Mus musculus Ddc (Aromatic-L-amino-acid decarboxylase)

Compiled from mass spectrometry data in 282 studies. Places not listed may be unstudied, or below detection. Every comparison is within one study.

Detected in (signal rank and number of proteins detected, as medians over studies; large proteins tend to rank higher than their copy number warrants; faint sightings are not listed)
pancreatic islets; rank 130 of 5500 (7 studies, 43 to 370)
MIN6 cells; rank 140 of 5600 (2 studies, 120 to 160)
lung tumor; rank 180 of 4400 (1 study)
pancreatic beta cells; rank 220 of 2700 (2 studies, 45 to 400)
neuroblastoma tumor; rank 480 of 8200 (2 studies, 260 to 690)
mast cells; rank 600 of 6600 (1 study)
large intestine; rank 660 of 7300 (1 study)
brain endothelial cells; rank 590 of 3700 (6 studies, 240 to 740)
midbrain; rank 700 of 5100 (1 study)
striatum; rank 730 of 4700 (9 studies, middle half 700 to 1200)
intestine; rank 910 of 6000 (4 studies, 500 to 4900)
ventral tegmental area; rank 690 of 3200 (1 study)
liver; rank 980 of 4800 (89 studies, middle half 770 to 1200)
kidney; rank 1000 of 5100 (24 studies, middle half 870 to 1300)
hypothalamus; rank 1100 of 5000 (8 studies, middle half 960 to 1200)
distal colon; rank 1300 of 6000 (1 study)
jejunum; rank 1200 of 5400 (3 studies, 560 to 2500)
kidney tubules; rank 1400 of 6100 (2 studies, 1300 to 1400)
hepatocytes; rank 1300 of 5300 (4 studies, 610 to 4500)
pancreatic epithelial cells; rank 1300 of 5400 (1 study)
primary hepatocytes; rank 1300 of 4900 (2 studies, 1200 to 1400)
kidney cortex; rank 770 of 1700 (1 study)
muscle; rank 1100 of 3500 (1 study)
urine; rank 870 of 2000 (1 study)
Paneth cells; rank 1300 of 4600 (1 study)
Paneth cells (Mus musculus with Salmonella enterica); rank 1300 of 4600 (1 study)
kidney (Mus musculus with Mouse kidney parvovirus); rank 920 of 2100 (1 study)
small intestine; rank 1500 of 5200 (3 studies, 330 to 1700)
cardiac outflow tract; rank 1700 of 6200 (1 study)
nucleus accumbens; rank 890 of 1700 (4 studies, 780 to 1000)
intestinal organoids; rank 1500 of 4600 (3 studies, 1400 to 1900)
peripheral nerve; rank 1200 of 2900 (1 study)
medial forebrain bundle; rank 900 of 1500 (1 study)
colon (Mus musculus with Citrobacter rodentium); rank 1600 of 4700 (1 study)
heart; rank 1800 of 5000 (8 studies, middle half 1500 to 2400)
frontal cortex; rank 1600 of 4200 (1 study)
brain; rank 1900 of 5800 (35 studies, middle half 1600 to 2400)
proximal colon; rank 2000 of 5900 (1 study)
corpus callosum; rank 2000 of 5100 (2 studies, 1800 to 2100)
forebrain; rank 2500 of 7600 (1 study)
thalamus; rank 2700 of 8800 (1 study)
cerebral cortex; rank 2400 of 6600 (7 studies, 1600 to 3700)
pancreas; rank 2600 of 7400 (2 studies, 2100 to 3100)
cortex; rank 2000 of 4200 (3 studies, 990 to 2100)
heart left ventricle; rank 2000 of 3900 (2 studies, 1000 to 3000)
spinal cord; rank 1800 of 3300 (3 studies, 1400 to 2500)
colon; rank 2100 of 3900 (9 studies, middle half 1800 to 3300)
ileum; rank 2600 of 6100 (1 study)
brainstem; rank 2400 of 5000 (2 studies, 2200 to 2700)
hippocampus; rank 2500 of 5000 (20 studies, middle half 2100 to 3000)
sciatic nerve; rank 2900 of 6400 (5 studies, 1300 to 4400)
glomerulus; rank 2600 of 5100 (2 studies, 2600 to 2700)
prefrontal cortex; rank 2800 of 5700 (2 studies, 2800 to 2900)
peritoneal mast cells; rank 2600 of 4700 (1 study)
cecum; rank 2500 of 4200 (1 study)
stomach; rank 3400 of 7700 (3 studies, 2000 to 3900)
astrocytes; rank 3400 of 6200 (1 study)
pancreatic cancer cells; rank 3700 of 7100 (1 study)
spleen; rank 3900 of 7600 (2 studies, 2900 to 4800)
intestinal epithelial cells; rank 3800 of 7300 (1 study)
small intestine epithelium; rank 3100 of 4900 (1 study)
brown adipose tissue; rank 3400 of 5400 (4 studies, 2100 to 4600)
cortical neurons; rank 4200 of 8600 (1 study)
colon epithelial cells; rank 4200 of 7700 (1 study)
adipose tissue; rank 3900 of 6500 (1 study)
cerebellum; rank 3900 of 6500 (2 studies, 3600 to 4100)
subcutaneous white adipose tissue; rank 3800 of 6100 (1 study)
cardiomyocytes; rank 3800 of 5500 (1 study)
embryonic stem cells; rank 4400 of 7200 (1 study)
subcutaneous adipose tissue; rank 5100 of 8700 (1 study)
thoracic aorta; rank 4900 of 7900 (1 study)
Hepa 1-6 cells; rank 5000 of 7800 (1 study)

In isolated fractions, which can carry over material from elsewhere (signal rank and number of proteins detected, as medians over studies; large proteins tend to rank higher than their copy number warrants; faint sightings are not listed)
MIN6 cells, culture medium; rank 33 of 1100 (1 study)
brain microvessels, microvascular fragments; rank 450 of 9100 (1 study)
liver, cytoplasm; rank 590 of 6600 (1 study)
SCLC cells, extracellular vesicles; rank 500 of 2300 (1 study)
primary hepatocytes, culture medium; rank 600 of 2900 (1 study)
striatum synaptosomes, synaptosomes; rank 590 of 2500 (1 study)
liver, post-nuclear supernatant; rank 830 of 3800 (1 study)
striatum, synaptosomes; rank 1200 of 7800 (1 study)
hippocampus, cytosol; rank 2000 of 7800 (1 study)
cerebral cortex, cytosol; rank 2000 of 8200 (1 study)
cerebral cortex, synaptosomes; rank 2100 of 8100 (1 study)

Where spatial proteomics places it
cytoplasm; liver

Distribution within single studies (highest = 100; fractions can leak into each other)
liver 100, kidney 53, brain 34
kidney 100
liver 100, kidney 36, brain 30
liver 100, large intestine 59, kidney 39, brain 38, down to gonadal adipose tissue 4
dorsal spinal cord 100, sciatic nerve 18, dorsal root ganglion 5

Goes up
4 weeks vs 1 week of age — brain of C57BL/6J mice — 2.2× (n=9)
germ-free vs conventional microbiota — cecum of adult female C57BL/6J mice — 1.9× (n=7)
Alpk3 W1538X mutant (control AAV9) vs wild type — hearts of adult C57BL/6J mice — 1.8× (n=5)
Rbm20 knockout vs wild type — NP-40 soluble fraction of left ventricles of 14-17 week old mice — 1.7× (n=4)
hymeglusin vs untreated control — mouse small intestinal organoids grown in culture — 1.7× (n=3)
differentiated enterocyte-like state (Wnt inhibition with IWP-2) vs crypt-like state (Wnt stimulation with CHIR99021) — mini-gut organoids grown from mouse Lgr5+ intestinal stem cells in Matrigel — 5.6× (n=3)
differentiated (Wnt inhibition, IWP-2) vs crypt-like (Wnt stimulation, CHIR99021) — mini-gut organoids grown in Matrigel from mouse Lgr5+ intestinal stem cells — 5.7× (n=3)
4-OHT-induced Cdk8 deletion (Cdk8/19 knockout) vs ethanol vehicle — small intestinal organoids from VillinCreER T2 Cdk8 flox/flox Cdk19 knockout mice — 2.2× (n=3)
4 weeks vs 1 week of age — kidney of C57BL/6J mice — 6.7× (n=10)
NPLC0393 vs no NPLC0393, both with CCl4 — liver of male C57BL/6 mice — 1.3× (n=3)
4 weeks vs 1 week of age — liver of C57BL/6J mice — 5.5× (n=10)
hepatocyte-specific Atg7 knockout vs control — cytoplasmic fraction of livers from 3-month-old C57BL/6 mice — 1.6×
IgE, IL-4 and IL-33 vs untreated — cultured primary mouse mast cells — 1.7× (n=4)
14-week-old vs 4-week-old females — paw skin (dermis and epidermis) of C57BL/6J mice — 1.6× (n=4)
24 h 2D culture of primary hepatocytes vs whole liver — primary hepatocytes isolated from liver of adult male C57BL/6NTac mice and 2D-cultured vs liver of adult male C57BL/6NTac mice — 3.8× (n=8)

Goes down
high-fat diet vs normal chow diet — interscapular brown adipose tissue of mice — 1.5× (n=4)
wild-type C. rodentium-attached cells (6 dpi) vs uninfected — EpCAM+ colonic epithelial cells sorted from distal colon of C57BL/6 mice — 5.1× (n=3)
CRM12 C. rodentium-attached cells (6 dpi) vs uninfected — EpCAM+ colonic epithelial cells sorted from distal colon of C57BL/6 mice — 4.4× (n=3)
Hpb infection (day 14) vs naive, in mast cell ST2 cKO mice — duodenum of adult MCPT5Cre x ST2f/f mast cell ST2 conditional knockout mice — 1.6× (n=4)
wild-type Citrobacter rodentium infection vs uninfected — intestinal epithelial cells isolated from the colon of mice — 2.7× (n=2)
liver-specific Uox knockout vs control — kidney of mice with hepatocyte-specific Uox deletion and control mice — 2× (n=6)
SEKI melanoma xenograft cachexia vs tumour-free controls, females — liver of BALB/c nude mice — 1.4× (n=2)
SEKI melanoma xenograft cachexia vs tumour-free controls, males — liver of BALB/c nude mice — 1.4× (n=2)
CDAHFD vs regular chow — liver of mice — 1.9× (n=6)
CCl4 vs olive oil control — liver of male C57BL/6 mice — 1.7× (n=3)
HPRT1 DsiRNA lipid nanoparticles vs no lipid nanoparticles, LDLR knockout — liver of mice — 1.8× (n=3)
liver-specific Lonp1 knockout vs wild type — liver of mice — 1.5× (n=3)
old (19-21 months) vs young adult (3-4 months) — liver of mice — 1.7× (n=5)
p62 T352A knock-in vs p62 wild type, both with hepatocyte Atg7 knockout — cytoplasmic fraction of livers from 3-month-old C57BL/6 mice — 1.8×
C26 tumour-bearing cachexia vs PBS control, both vehicle-treated — liver of adult male CD2F1 mice — 2× (n=4)
APP NL-G-F knock-in vs wild type, 12 months old — CD11b-positive microglia isolated from cerebrum of mice — 3.6× (n=3)
Pkp2 conditional knockout vs control — right ventricle of mice — 1.8× (n=5)
old (20 months) vs young (3 months) — right ventricle of male C57BL/6J mice — 1.8× (n=5)
spared nerve injury vs sham surgery, 14 days after — sciatic nerve of 4-week-old male mice — 2× (n=6)

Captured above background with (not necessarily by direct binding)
APEX2 labeling vs APEX2-negative control — streptavidin pull-downs from medial forebrain bundle of adult mice with APEX2 expressed in dopaminergic neurons — quantified only in MFB APEX2 (n=4)
Anxa1-Cre APEX2 pull-down vs Cre-negative control, Lrrk2 G2019S vehicle — streptavidin pull-downs of APEX2-biotinylated proteins from the striatum of adult mice with Anxa1-Cre-targeted dopamine axons — 12× (n=3)
sorted dopaminergic synaptosomes vs unsorted synaptosomes — synaptosomes from striatum of adult mice — 3.8× (n=3)
Anxa1-Cre APEX2 pull-down vs Cre-negative control, Lrrk2 G2019S vehicle — streptavidin pull-downs of APEX2-biotinylated proteins from the substantia nigra pars compacta of adult mice with Anxa1-Cre-targeted dopamine neurons — 9.2× (n=3)
APEX2 labeling vs APEX2-negative control — streptavidin pull-downs from ventral midbrain of adult mice with APEX2 expressed in dopaminergic neurons — quantified only in VM APEX2 (n=4)

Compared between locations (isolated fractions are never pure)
isolated brain endothelial cells vs full brain tissue — Mus musculus — 5.1× higher (n=4)
distal vs proximal colon epithelium — Mus musculus — 2.9× higher (n=4)
dorsal spinal cord vs dorsal root ganglia — Mus musculus — 18× higher (n=6)
kidney vs brain — Mus musculus — 1.5× higher (n=2)
kidney vs liver, ZT10 — Mus musculus nuclear extract — 3.2× higher (n=3)
Lgr5-high cells vs Lgr5-low cells — Mus musculus — 1.6× lower (n=12)
lobule layer 8 vs lobule layer 1 — hepatocytes sorted by CD73 and E-cadherin from mouse liver — 1.6× higher (n=5)
liver vs brain — Mus musculus — 2.9× higher (n=2)
liver vs brain — Mus musculus — 3.3× higher (n=2)
lung vs kidney — Mus musculus — quantified only in kidney (n=3)